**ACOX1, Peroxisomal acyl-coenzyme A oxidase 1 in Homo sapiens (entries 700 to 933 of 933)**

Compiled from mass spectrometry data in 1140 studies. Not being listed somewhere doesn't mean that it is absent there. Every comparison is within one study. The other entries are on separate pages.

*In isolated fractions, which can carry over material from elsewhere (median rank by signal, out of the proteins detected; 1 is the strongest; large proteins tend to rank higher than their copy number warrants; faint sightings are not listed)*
spinal cord, synaptoneurosomes  #990 of 5500 (1 study)
SH-SY5Y cells, mitochondria  #760 of 3000 (1 study)
neuroblastoma xenograft, plasma membrane  #920 of 4200 (1 study)
K562 cells, lysosomes  #920 of 3700 (1 study)
U2OS cells, mitochondrial membranes  #920 of 3600 (1 study)
fibroblasts, nucleus (Homo sapiens with Murine respirovirus)  #1300 of 6600 (1 study)
retina, lysis buffer extract  #1000 of 4400 (1 study)
fibroblasts, nucleus  #1300 of 6600 (1 study)
HEK293F cells, microsomes  #960 of 3500 (1 study)
HEK293T cells, microsomes  #1300 of 6400 (1 study)
HEK293 cells, mitochondria  #1100 of 4200 (5 studies, 440 to 2000)
U2OS cells, mitochondria-enriched membranes  #1100 of 3900 (1 study)
engineered vascular tissue, soluble extract  #1700 of 8100 (1 study)
cerebral cortex, synaptoneurosomes  #1500 of 5400 (1 study)
engineered vascular tissue, ECM-enriched extract (guanidine)  #2100 of 7800 (1 study)

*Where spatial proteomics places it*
peroxisome  Flp-In 293 cells, MRC-5 cells, fibroblasts, U2OS cells, liver, SGBS adipocytes, THP-1 cells, iNeurons, CFBE41o- cells

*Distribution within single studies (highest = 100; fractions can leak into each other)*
biliary tract cancer cell lines 100, autonomic ganglia cancer cell lines 95, breast cancer cell lines 80, bone cancer cell lines 70, down to haematopoietic and lymphoid cancer cell lines 31
HBMEC/ciB cells crude membranes 100, HBMEC/ciB cells plasma membrane 71, hCMEC/D3 cells crude membranes 47, hCMEC/D3 cells plasma membrane 45
SK-BR-3 cells 100, HCC1954 cells 61, HCC70 cells 58, LCC2 cells 53, down to BT-549 cells 35
HCC1419 cells 100, MDA-MB-157 cells 92, T47D cells 84, BT-20 cells 70, down to HCC38 cells 24
cortical neurons 100, neural progenitor cells 12, induced pluripotent stem cells 11
hepatocytes 100, Kupffer cells 9, hepatic stellate cells 4, liver sinusoidal endothelial cells 1
foreskin fibroblasts 100, induced pluripotent stem cells 51, embryoid bodies 37
RKO cells 100, HT-29 cells 90, induced pluripotent stem cells 50
foreskin fibroblasts 100, embryonic stem cells 54, embryoid bodies 45
foreskin fibroblasts 100, embryoid bodies 64, embryonic stem cells 53
Kasumi-1 cells 100, HL-60 cells 71, Mono-Mac-6 cells 66, MM6 cells 57, down to RS4;11 cells 8
SK-MEL-1 cells 100, SH-4 cells 80, G-361 cells 57, A375 cells 55, down to RPMI-7951 cells 34
SU.86.86 cells 100, TT cells 89, KYSE-270 cells 49, COR-L24 cells 29
SK-BR-3 cells membranes 100, PNT2 cells membranes 35, Caco-2 cells membranes 12
NUGC cells 100, MKN cells 16, HFE cells 9
Jurkat cells 100, SK-N-AS cells 97, HEK293T cells 50, CAL-33 cells 36
adipocytes 100, white adipose tissue 66, stromal vascular fraction 42
U2OS cells 100, RPE1 cells 86, HCT116 cells 83, HEK293T cells 56
HepG2 cells 100, PLC/PRF/5 cells 91, Hep3B cells 64, Huh7 cells 53, down to HuH-6 cells 8
A431 cells 100, MCF7 cells 94, K562 cells 47, NCI-H2030 cells 47, down to SK-MEL-147 cells 18
HPAC cells 100, AsPC-1 cells 82, MIA PaCa-2 cells 57, PANC-1 cells 57, down to Panc 10.05 cells 11
HepG2 cells 100, PLC/PRF/5 cells 91, Hep3B cells 64, Huh7 cells 53, down to PH5CH-LTm cells 8
astrocytes 100, GIN28 cells 66, GIN8 cells 56, GIN31 cells 35
astrocytes membranes 100, GIN28 cells membranes 63, GIN8 cells membranes 52, GIN31 cells membranes 45
NIH:OVCAR-3 cells 100, CaOV3 cells 83, JHOC-5 cells 81, OVSAHO cells 67, down to IGROV1 cells 26
terminal ileum 100, proximal colon 41, distal colon 27
fractions of HEK293T cells: REEP5-positive ER membrane vesicles 100, microsomes 47, whole 16
fractions of HEK293T cells: SEC61b-positive ER membrane vesicles 100, microsomes 44, whole 18
fractions of MDA-MB-231 cells: motile vesicles 100, blebbisomes 29, large extracellular vesicles 18

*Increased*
A922500 (DGAT1 inhibitor, 72 h) vs untreated, in human A375 melanoma cells: 2.6-fold (n=3)
riboflavin-deficient vs 1 µM riboflavin medium, 96 h, in human A375 melanoma cells: 1.5-fold (n=5)
riboflavin-deficient vs 1 µM riboflavin medium, 144 h, in human A375 melanoma cells: 2.1-fold (n=5)
bleomycin (60 ug/mL, 72 h) vs DMSO control, in human A549 lung adenocarcinoma cells: 1.5-fold (n=5)
dexamethasone (1 µM, 48 h) vs untreated, in human A549 lung adenocarcinoma cells: 1.6-fold (n=4)
osteogenic induction for 14 days vs growth medium (day 0), control shRNA cells, in human ASC/TERT1 adipose-derived mesenchymal stem cells carrying a control shRNA vector: 1.8-fold (n=3)
EBV infection (2 days) vs uninfected, in primary B cells isolated from human peripheral blood and cultured: 2.3-fold (n=3)
EBV infection (4 days) vs uninfected, in primary B cells isolated from human peripheral blood and cultured: 2.2-fold (n=3)
EBV infection (7 days) vs uninfected, in primary B cells isolated from human peripheral blood and cultured: 2-fold (n=3)
EBV infection (14 days) vs uninfected, in primary B cells isolated from human peripheral blood and cultured: 2.2-fold (n=3)
EBV infection (28 days) vs uninfected, in primary B cells isolated from human peripheral blood and cultured: 2.5-fold (n=3)
development group (neonates and infants) vs children and adults, in brain microvessels isolated from post-mortem human cortex: 1.7-fold (n=10)
day 70 vs day 0 of differentiation, in human cerebral organoids derived from stem cells: 1.5-fold (n=4)
day 120 vs day 0 of differentiation, in human cerebral organoids derived from stem cells: 1.9-fold (n=4)
48 h after BCR stimulation vs before stimulation, in primary chronic lymphocytic leukemia B cells from peripheral blood of patients, cultured ex vivo: quantified only in 48 h (n=6)
96 h after BCR stimulation vs before stimulation, in primary chronic lymphocytic leukemia B cells from peripheral blood of patients, cultured ex vivo: quantified only in 96 h (n=6)
differentiated cells vs stem cells, in differentiated epithelial cells of human colon organoids grown in vitro vs stem cells of human colon organoids grown in vitro: 1.5-fold (n=3)
neurons vs neural progenitor cells, in cortical neurons differentiated from human induced pluripotent stem cells vs neural progenitor cells differentiated from human induced pluripotent stem cells: 6.4-fold (n=6)
cortical organoids (IDMA medium) vs undifferentiated iPSCs, in 10-week cortical organoids differentiated from human induced pluripotent stem cells vs human induced pluripotent stem cells (UCLiOO017-A-1 line): 19-fold (n=3)
cortical organoids (BrainPhys medium) vs undifferentiated iPSCs, in 10-week cortical organoids differentiated from human induced pluripotent stem cells vs human induced pluripotent stem cells (UCLiOO017-A-1 line): 24-fold (n=3)
Torin plus ATR inhibitor vs Torin alone, in cultured human cells (FamC set): 1.3-fold (n=4)
STM METTL3 inhibitor vs DMSO, in cultured human cells: 1.4-fold (n=4)
LIN28B siRNA vs non-targeting control siRNA, in human Daoy medulloblastoma cells: 1.6-fold (n=3)
rosiglitazone vs solvent control, in adipocytes differentiated in culture from stromal vascular fraction cells of human subcutaneous adipose tissue: 6.2-fold (n=7)
3D bioreactor vs 2D plate culture, exomeres, in conditioned medium of human DiFi colorectal cancer cells: 18-fold (n=3)
neoplastic parenchyma vs histologically healthy acinar parenchyma, in microdissected parenchymal regions of pancreas from pancreatic ductal adenocarcinoma patients: 1.5-fold (n=9)
IL-1β vs vehicle control, in human HaCaT keratinocyte cell pellets: 1.5-fold (n=5)
ATP5F1B knockout vs wild type, in human HEK293 cells: 1.8-fold (n=3)
chronic heat stress 39 °C for 4 days vs 37 °C, wild type, in human HEK293T cells: 1.6-fold (n=3)
DMAC1 knockout vs wild type, in human HEK293T cells: 1.8-fold (n=3)
14 days on 3D PDMS scaffolds vs day 0, in CD34-positive hematopoietic stem cells from mobilized peripheral blood of healthy donors, expanded in vitro: 1.7-fold (n=4)
elafibranor (5x Cmax, 7 days) vs DMSO vehicle, in 3D spheroids of primary human hepatocytes: 1.9-fold (n=5)
miR-940 overexpression vs control pre-miR transfection, in human HT-1080 fibrosarcoma cells: 1.6-fold (n=4)
induced hepatocytes vs iPSCs, both control, in induced hepatocytes differentiated from human iPSCs in culture vs human induced pluripotent stem cells: 2.3-fold (n=5)
Ngn2-induced neurons (18 days) vs hiPSCs, in human hiPSC-derived Ngn2-induced neurons vs human hiPSCs: 4.7-fold (n=2)
day 1 vs day 0 of neuronal differentiation, in H9 human embryonic stem cells differentiating into induced neurons by NGN2 induction: 1.4-fold (n=2)
day 2 vs day 0 of neuronal differentiation, in H9 human embryonic stem cells differentiating into induced neurons by NGN2 induction: 1.7-fold (n=2)
day 10 vs day 0 of neuronal differentiation, in H9 human embryonic stem cells differentiating into induced neurons by NGN2 induction: 1.3-fold (n=2)
day 12 vs day 0 of neuronal differentiation, in H9 human embryonic stem cells differentiating into induced neurons by NGN2 induction: 1.4-fold (n=2)
day 40 neurons vs undifferentiated iPSCs, in human iPSC-derived NGN2-induced glial-free excitatory neurons (igNeurons) differentiated from iPSCs: 2-fold (n=3)
day 60 vs day 5 of maturation, wild type, in human iPSC-derived cardiomyocytes: 2.3-fold (n=3)
day 60 vs day 5 of maturation, cTnC D65A mutant, in human iPSC-derived cardiomyocytes: 3.2-fold (n=3)
iPSC-derived endothelial cells (day 21) vs undifferentiated iPSCs, in human iPSC-derived endothelial cells vs human induced pluripotent stem cells: 2-fold (n=3)
day 17 of differentiation vs day 0, in human induced pluripotent stem cells differentiated into keratinocytes in culture: 3.6-fold (n=5)
day 5 vs day 0 of doxycycline-induced NGN3 differentiation, in human NGN3-inducible iPSC-derived neurons (NGN3m line) differentiated in culture: 2.5-fold (n=3)
day 5 vs day 3 of doxycycline-induced NGN3 differentiation, in human NGN3-inducible iPSC-derived neurons (NGN3m line) differentiated in culture: 3.3-fold (n=3)
day 4 of differentiation vs day 0 iPSCs, in human Ff-I01 iPSCs differentiated into hepatocyte-like cells in 2D culture: 3.9-fold (n=2)
day 7 of differentiation vs day 0 iPSCs, in human Ff-I01 iPSCs differentiated into hepatocyte-like cells in 2D culture: 3.3-fold (n=3)
day 9 of differentiation vs day 0 iPSCs, in human Ff-I01 iPSCs differentiated into hepatocyte-like cells in 2D culture: 1.4-fold (n=3)
day 11 of differentiation vs day 0 iPSCs, in human Ff-I01 iPSCs differentiated into hepatocyte-like cells in 2D culture: 2-fold (n=3); this study has 3 more such comparisons
apical-out suspension culture vs Matrigel culture, both in differentiation medium for 6 days, in human jejunal enteroids derived from adult stem cells: 2.4-fold (n=4)
ATP6V1E1 knockdown vs non-targeting control, in lysosomes isolated by Lyso-IP from human K562 CRISPRi cells (total lysosomal extract): 1.6-fold (n=3)
hepatocellular carcinoma vs intrahepatic cholangiocarcinoma on normal liver, in fresh-frozen tumour tissue from patients with liver or bile duct cancers: 2.9-fold (n=6)
LNCaP prostate cancer cells vs benign RWPE-1 cells, both in MEM, in human LNCaP prostate cancer cells vs human RWPE-1 benign prostate epithelial cells: 2.6-fold (n=3)
10 nM R1881 vs ethanol vehicle, in human LNCaP cells grown in charcoal-stripped serum medium: 1.8-fold (n=3)
compound T (48 h) vs DMSO, in human LNCaP cells: 1.7-fold (n=3)
M1 macrophages vs monocytes, in monocyte-derived myeloid cells from healthy human blood donors vs monocytes from healthy human blood donors: 5.2-fold (n=3)
M2 macrophages vs monocytes, in monocyte-derived myeloid cells from healthy human blood donors vs monocytes from healthy human blood donors: 4.4-fold (n=3)
Melbourne Medium vs conventional DMEM, both in 2D culture, in human MCF-7 breast cancer cells: 1.7-fold (n=4)
palbociclib (7 days) vs DMSO, in serum-containing medium, in human MDA-MB-231 breast cancer cells: 1.4-fold (n=2)
palbociclib (7 days) vs DMSO, serum-free medium for the last 24 h, in human MDA-MB-231 breast cancer cells: 1.4-fold (n=3)
Melbourne Medium vs conventional DMEM, both in 2D culture, in human MDA-MB-231 breast cancer cells: 1.8-fold (n=4)
ONECUT2 induction with doxycycline vs uninduced, in human NCI-H510 small cell lung cancer cells with doxycycline-inducible ONECUT2: 2.8-fold (n=4)
day 120 vs day 40 in hSYN1::dTomato+ neurons, in hSYN1::dTomato-positive cells FACS-sorted from telencephalic organoids grown from human H9 dual reporter stem cells: 1.5-fold (n=3)
DOT1L inhibitor plus EZH2 inhibitor vs DMSO, in human OCI-Ly18 diffuse large B cell lymphoma cells: 1.6-fold (n=4)
RMC-7977 (168 h) vs DMSO, in human PANC-1 pancreatic cancer cells: 1.5-fold (n=3)
acinar cell carcinoma vs normal, in formalin-fixed paraffin-embedded pancreas tissue from people: 1.7-fold (n=9)
pancreatic ductal adenocarcinoma vs normal, in formalin-fixed paraffin-embedded pancreas tissue from people: 1.6-fold (n=9)
day 59 duct-like organoids vs day 13 pancreatic progenitors, in pancreatic cells differentiated in vitro from human embryonic stem cell line HUES8: 2.8-fold (n=3)
500 nM brequinar (24 h) vs DMSO, in human PaTu-8988T pancreatic cancer cells: 1.3-fold (n=3)
5 uM brequinar (24 h) vs DMSO, in human PaTu-8988T pancreatic cancer cells: 1.7-fold (n=3)
PC3 prostate cancer cells vs benign RWPE-1 cells, both in MEM, in human PC3 prostate cancer cells vs human RWPE-1 benign prostate epithelial cells: 2.7-fold (n=3)
day 3 vs day 0 of neuronal induction, 2D culture, in human ReNcell neural stem cells differentiated into neurons: 1.7-fold (n=2)
day 8 vs day 0 of neuronal induction, 2D culture, in human ReNcell neural stem cells differentiated into neurons: 2.3-fold (n=2)
day 18 vs day 0 of neuronal induction, 2D culture, in human ReNcell neural stem cells differentiated into neurons: 2.1-fold (n=2)
day 18 vs day 0 of neuronal induction, 3D culture, in human ReNcell neural stem cells differentiated into neurons: 1.5-fold (n=2)
palbociclib alone (enlarged) vs palbociclib plus Torin1 for 6 days, in human RPE1 cells arrested in G1 with palbociclib: 1.6-fold (n=3)
CTCF degradation by IAA (48 h) vs untreated, in human SEM B-cell acute lymphoblastic leukemia cells carrying an auxin-inducible degron on CTCF: 1.3-fold (n=3)
rosiglitazone vs DMSO (4 days), in in vitro differentiated human SGBS adipocytes: 1.9-fold (n=4)
rosiglitazone vs DMSO (8 days), in in vitro differentiated human SGBS adipocytes: 2.6-fold (n=3)
differentiation for 10 days vs undifferentiated, wild type, in human SH-SY5Y neuroblastoma cells: 1.6-fold (n=3)
CDS2 knockout vs control sgRNA, in human SK-MEL-2 melanoma cells: 1.7-fold (n=4)
VZV infection (22 h) vs uninfected, in human SK-N-BE2 neuroblastoma cells: 1.6-fold (n=4)
VZV infection (30 h) vs uninfected, in human SK-N-BE2 neuroblastoma cells: 1.5-fold (n=4)
FB23-2 (8 µM, 24 h) vs DMSO, in patient-derived SU-DIPGXIII diffuse midline glioma cells: 2.1-fold (n=3)
MZ1-resistant vs parental, in human SUM159 breast cancer cells: 2-fold (n=4)
hypoxia vs normoxia, both at pH 7.4, in human SW1222 colorectal cancer cells: 2-fold (n=3)
hypoxia vs normoxia, both at pH 6.4, in human SW1222 colorectal cancer cells: 2-fold (n=3)
oxaliplatin vs untreated, both with scramble siRNA, in human SW620 colorectal cancer cells: 5.3-fold (n=3)
oxaliplatin vs untreated, both with OGT knockdown, in human SW620 colorectal cancer cells: 2.3-fold (n=3)
chronic vs acute stimulation at day 8, in in vitro stimulated primary human T cells: 1.8-fold (n=3)
day 60 vs day 40, in intact dorsal forebrain-enriched telencephalic organoids grown from human H9 embryonic stem cells: 1.4-fold (n=3)
Semliki Forest virus infection vs mock, in human THP-1 cells: 1.8-fold (n=4)
PMA-differentiated M0 macrophages vs undifferentiated THP-1 monocytes, in PMA-differentiated human THP-1 macrophages vs human THP-1 cells: 3.3-fold (n=3)
1 nM R1881 for 14 h vs DMSO, in human VCaP prostate cancer cells after 2 days in hormone-deprived medium: 1.7-fold (n=3)
1 nM R1881 for 28 h vs DMSO, in human VCaP prostate cancer cells after 2 days in hormone-deprived medium: 3-fold (n=3)
TA shRNA knockdown vs wild type (10 days), in human WaGa Merkel cell carcinoma cells: 1.6-fold (n=3)
RAD23B siRNA vs non-targeting control siRNA, in etoposide-induced senescent cells, in human WI-38 fibroblasts made senescent by etoposide treatment: 1.5-fold (n=4)

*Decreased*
PTGES3 CRISPRi knockdown vs control sgRNA, in human 22Rv1 prostate cancer cells expressing CRISPRi: 2-fold (n=3)
CR-1-31-B (10 nM, 36 h) vs DMSO, in BRAF-inhibitor-resistant human A375R melanoma cells selected with PLX4032: 1.9-fold (n=4)
Crohn's disease affected area vs control, in ascending colon biopsies from pediatric patients: 2-fold (n=32)
ulcerative colitis affected area vs control, in ascending colon biopsies from pediatric patients: 3-fold (n=30)
Crohn's disease affected area vs non-affected area, in ascending colon biopsies from pediatric patients: 2-fold (n=32)
SARS-CoV-2 infection (24 h) vs mock, in human Calu-3 cells: 1.3-fold (n=3)
doxycycline-induced EWSR1-ERG knockdown vs untreated, in human CHLA-25 Ewing sarcoma cells with doxycycline-inducible EWSR1-ERG shRNA: 2.1-fold (n=3)
colon tumour vs non-tumour mucosa, in extracellular vesicles isolated from the interstitium of human colon tissue: 2.2-fold (n=10)
colorectal cancer tumor vs adjacent normal tissue, in colon tissue from colorectal cancer patients: 1.5-fold (n=45)
colorectal adenocarcinoma vs matched benign colonic mucosa, in colorectal adenocarcinoma tissue of colorectal cancer patients vs colonic mucosa of colorectal cancer patients: 1.6-fold (n=15)
CHIP knockout vs wild type, both with DMSO, in human cultured cell line: 1.6-fold (n=3)
CHIP knockout vs wild type, both treated with 17-AAG, in human cultured cell line: 1.6-fold (n=3)
Torin vs DMSO, in cultured human cells (FamC set): 1.4-fold (n=4)
conversion into adipocyte-like cells vs non-converted fibroblasts, in normal human dermal fibroblasts cultured in vitro: 1.6-fold (n=6)
embryoid bodies vs iPSCs, in embryoid bodies differentiated from human hi12 iPSCs vs human hi12 induced pluripotent stem cells: 1.3-fold (n=3)
doxycycline-induced EWSR1-ERG knockdown vs untreated, in human EW-3 Ewing sarcoma cells with doxycycline-inducible EWSR1-ERG shRNA: 1.6-fold (n=3)
STIL vs FOXJ1-negative epithelium, in laser-microdissected epithelial cells from human fallopian tube lesions and high-grade serous carcinoma: 1.6-fold (n=8)
E326K GCase overexpression vs empty vector, in human Flp-In T-REx HEK293 cells inducibly expressing V5-FLAG-tagged GCase or empty vector: 1.4-fold (n=2)
L444P GCase overexpression vs empty vector, in human Flp-In T-REx HEK293 cells inducibly expressing V5-FLAG-tagged GCase or empty vector: 1.3-fold (n=2)
high-dose deoxynivalenol vs DMSO vehicle, in differentiated human HepaRG hepatocyte-like cells: 1.7-fold (n=4)
HNF4A DNA-binding domain deletion vs wild type, at day 9, in hepatic progenitor cells (day 9 of differentiation) derived from human embryonic stem cells: 14-fold (n=4)
HNF4A DNA-binding domain deletion vs wild type, at day 16, in immature hepatocytes (day 16 of differentiation) derived from human embryonic stem cells: 21-fold (n=4)
25 µM mitragynine (24 h) vs DMSO vehicle, in human HT-29 colorectal adenocarcinoma cells: 2.1-fold (n=5)
50 µM mitragynine (24 h) vs DMSO vehicle, in human HT-29 colorectal adenocarcinoma cells: 1.7-fold (n=5)
ulcer edge vs paired non-involved tissue, in ileal biopsies from patients with Crohn's disease: 2.1-fold (n=8)
Crohn's disease vs healthy control, in intestinal biopsies (ileum or colon) from newly diagnosed, treatment-naive patients and healthy controls: 2.8-fold (n=67)
chronic BRAF-inhibitor resistant vs parental, both DMSO-treated, in human K029A melanoma cells: 1.7-fold (n=3)
chromophobe renal cell carcinoma tumour vs adjacent healthy kidney tissue, in adjacent non-tumour kidney tissue from patients with chromophobe renal cell carcinoma: quantified only in healthy kidney (n=10)
day 34 vs day 22 of differentiation, in kidney organoids differentiated from human induced pluripotent stem cells: 1.7-fold (n=3)
hepatocellular carcinoma tumor vs adjacent non-tumor tissue, in liver tissue from patients with hepatocellular carcinoma: 1.9-fold (n=124)
lymphocyte-rich hepatocellular carcinoma vs adjacent normal tissue, in formalin-fixed paraffin-embedded liver tissue from patients with hepatocellular carcinoma: 2.4-fold (n=13)
MALAT1 knockdown vs negative control, in human LM3 hepatocellular carcinoma cells: 1.9-fold (n=3)
CL1-5 cell line vs CL1-0 cell line, in membrane proteins from human lung adenocarcinoma cell lines: 1.8-fold (n=3)
long-term estrogen-deprived (LTED) vs parental, both serum-starved and unstimulated, in human MCF7 breast cancer cells: 1.8-fold (n=3)
5 uM brequinar (7 days) vs DMSO, in human PaTu-8902 pancreatic cancer cells: 1.5-fold (n=3)
long-term zinc treatment vs untreated, in human PC-3 prostate cancer cells: 1.8-fold (n=3)
signet ring carcinoma cells vs non-cancerous epithelial cells, in laser-microdissected cells from formalin-fixed prostate tissue of a patient with signet ring cell carcinoma: 1.6-fold (n=3)
10 µM TCBPA vs DMSO (8 days), in in vitro differentiated human SGBS adipocytes: 1.5-fold (n=4)
4 days vs 0 min of differentiation, in human pluripotent stem cells differentiating into cerebral organoids: 1.5-fold (n=4)
8 days vs 0 min of differentiation, in human pluripotent stem cells differentiating into cerebral organoids: 1.4-fold (n=4)

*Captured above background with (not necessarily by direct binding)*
calnexin-HA pull-down vs untagged-cell pull-down, mock-infected, in anti-HA pull-downs of ER-enriched post-mitochondrial fractions from human A549 cells: quantified only in CNX-HA mock (n=6)
sHA1 pull-down vs biotin alone, in pull-downs with NeutrAvidin beads from lysates of human bone marrow stromal cells: quantified only in sHA1 (n=5)
ppsHA pull-down vs biotin alone, in pull-downs with NeutrAvidin beads from lysates of human bone marrow stromal cells: quantified only in ppsHA (n=5)
x-alk-IAA probe with UV vs DMSO vehicle, in neutravidin pull-downs of clicked probe-labeled proteins from human epithelial cancer cells: 3.2-fold (n=4)
x-alk-TA probe with UV vs without UV, in neutravidin pull-downs of clicked probe-labeled proteins from human epithelial cancer cells: 2-fold (n=4)
probe 5b (2 µM, 1 h) vs DMSO, in probe-labelled proteins enriched by NeutrAvidin pull-down from human Jurkat cells: 4.5-fold (n=3)
TRIM24 pull-down vs IgG, in RIME pull-downs from human MCF-7 cells: 3.2-fold (n=4)
OB-b3 probe (1 µM) vs null probe (20 µM), in biotin-azide Neutravidin pull-downs of photo-crosslinked probe-labelled proteins from human SJSA-1 cells: quantified only in OB-b3 probe (n=4)
PP-2 probe (5 µM) vs null probe (20 µM), in biotin-azide Neutravidin pull-downs of photo-crosslinked probe-labelled proteins from human SJSA-1 cells: quantified only in PP-2 probe (n=4)
OB-b3 probe vs parent compound OB-b alone, in streptavidin-type (NeutrAvidin) enrichment of probe-labelled proteins from human SJSA-1 cells: quantified only in probe (n=4)
basolateral biotinylated pull-down vs non-biotinylated background, in NeutrAvidin pull-downs from polarized human T84 cell monolayers on transwell inserts: 14-fold (n=4)

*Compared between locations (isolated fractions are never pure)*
late vs early endosomes, infected without amphotericin B, in Homo sapiens A549 cells: 1.8-fold lower (n=3)
primary adipocytes vs stromal vascular fraction, in Homo sapiens: 2.2-fold higher (n=7)
density fraction 7 (mitochondria-enriched EVs) vs fraction 4 (endo-lysosomal-enriched EVs), in extracellular vesicles isolated by density gradient from postmortem brain tissue of individuals with Alzheimer's disease: 3.3-fold higher (n=8)
density fraction 8 vs fraction 1, in extracellular vesicles isolated by density gradient from postmortem brain tissue of individuals with Alzheimer's disease: 2.2-fold higher (n=5)
membrane/organelle fraction vs cytosol, resting cells, in Homo sapiens CD4+ T cells: 5.7-fold higher (n=3)
exomeres vs extracellular vesicle pellet, 3D culture, in conditioned medium of human DiFi colorectal cancer cells: 6.1-fold higher (n=3)
fibroblasts vs embryonic stem cells, in Homo sapiens: 3.3-fold higher (n=3)
fibroblasts vs iPSCs, in Homo sapiens: 2-fold higher (n=3)
foreskin fibroblasts vs H9 embryonic stem cells, in Homo sapiens: 1.9-fold higher (n=3)
foreskin fibroblasts vs HS980 embryonic stem cells, in Homo sapiens: 1.9-fold higher (n=3)
microsomes vs cell lysate, in human HEK293T cells expressing cleavable epitope-tagged REEP5: 3-fold higher (n=3)
microsomes vs cell lysate, in human HEK293T cells expressing cleavable epitope-tagged SEC61b: 2.2-fold higher (n=3)
hepatic stellate cells vs hepatocytes, in Homo sapiens: 19-fold lower (n=3)
HepG2 cells vs PH5CH hepatocytes, in Homo sapiens: 5.5-fold higher (n=3)
HT-29 cells vs iPSCs, in Homo sapiens: 1.7-fold higher (n=3)
Huh-7 Lunet hepatoma cells vs HEK293 cells, in Homo sapiens: 2.4-fold higher (n=4)
HUVECs vs iPSCs, in Homo sapiens: 2.6-fold higher (n=3)
KURAMOCHI vs OVSAHO cells, in Homo sapiens: 2.4-fold lower (n=6)
KURAMOCHI vs NIHOVCAR3 cells, in Homo sapiens: 3.6-fold lower (n=6)
KURAMOCHI vs CAOV3 cells, in Homo sapiens: 3-fold lower (n=6)
CD44-negative GLAST-negative oligodendrocyte-like cells vs CD44-positive GLAST-positive astrocyte-like cells, in sorted cells of the IDH1-mutant astrocytoma-derived line LGG275 after growth factor withdrawal: 2.2-fold lower (n=3)
liver sinusoidal endothelial cells vs hepatocytes, in Homo sapiens: 72-fold lower (n=3)
low-density vs normal-density neutrophils, both from G-CSF-treated donors, in Homo sapiens: 2.9-fold lower (n=6)
low-density vs normal-density neutrophils, both after surgery, in Homo sapiens: 5.4-fold lower (n=4)
MCF-7 vs HEK293 cells, in Homo sapiens: 2.6-fold higher (n=3)
nucleus vs whole cell input, in human neural stem cells: 1.8-fold lower (n=4)
nucleus vs cytosol, in human neural stem cells: 1.9-fold lower (n=4)
ductal organoids vs exocrine tissue, in Homo sapiens: 4.2-fold higher (n=2)
islets vs exocrine tissue, non-pregnant, in Homo sapiens: 1.6-fold lower (n=6)
stroma vs tumor epithelium, in Homo sapiens: 5.1-fold lower (n=15)
PC3 vs 22RV1 cells, both vehicle controls in full medium, in Homo sapiens: 2.5-fold higher (n=2)
RKO cells vs iPSCs, in Homo sapiens: 2-fold higher (n=3)
SCC-25 cells vs HSC-6 cells, in Homo sapiens: 1.9-fold higher (n=3)
fibroblast-like synoviocytes vs mesenchymal stromal cells, in Homo sapiens: 2.3-fold lower (n=5)
visceral vs subcutaneous adipose tissue, in Homo sapiens: 2.2-fold lower (n=32)

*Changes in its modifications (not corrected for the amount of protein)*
K66 GlyGly(K) remnant of ubiquitin and ISG15 conjugation (Q15067): ISG15 knockdown vs control, in lipid droplets isolated from oleic acid-treated, Mycobacterium tuberculosis-infected human THP-1 macrophages: 3-fold lower (n=3)
K72 GlyGly(K) remnant of ubiquitin and ISG15 conjugation (Q15067): ISG15 knockdown vs control, in lipid droplets isolated from oleic acid-treated, Mycobacterium tuberculosis-infected human THP-1 macrophages: 3.3-fold lower (n=3)
S26 phosphorylation (Q15067): long-term estrogen-deprived (LTED) vs parental, both serum-starved and unstimulated, in human MCF7 breast cancer cells: 3.3-fold lower (n=3)
S26 phosphorylation (Q15067): 10% serum (10 min) vs untreated, in human ML-1 cells: 1.7-fold lower (n=4)
S26 phosphorylation (Q15067): cisplatin for 24 h vs untreated, V5 control cells, in human OVCAR5 ovarian cancer cells: 2.2-fold lower (n=4)